fath-1 (Fatty acid 2-hydroxylase) in Caenorhabditis elegans

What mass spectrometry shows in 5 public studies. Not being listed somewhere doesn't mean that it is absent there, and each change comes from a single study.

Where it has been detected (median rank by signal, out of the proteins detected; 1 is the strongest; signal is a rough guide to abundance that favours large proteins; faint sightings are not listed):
whole organism: no. 3000 of 5300 (1 study)
young adult: no. 3300 of 5400 (1 study)

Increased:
insoluble protein aggregates from Caenorhabditis elegans; day 6 vs day 0, wild type: 1.9× (n=3)
young adult Caenorhabditis elegans worms; vhl-1(ok161) mutant vs wild type: 2.4× (n=3)

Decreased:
whole L1 larvae of Caenorhabditis elegans (wild type N2); UV-B (60 mJ/cm2, 6 h) vs mock treatment: 3.1× (n=5)
whole L1 larvae of Caenorhabditis elegans lin-52(n771) mutants; UV-B (60 mJ/cm2, 6 h) vs mock treatment: 2.6× (n=5)

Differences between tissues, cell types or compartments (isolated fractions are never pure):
Caenorhabditis elegans; gonad vs intestine: quantified only in intestine (n=3)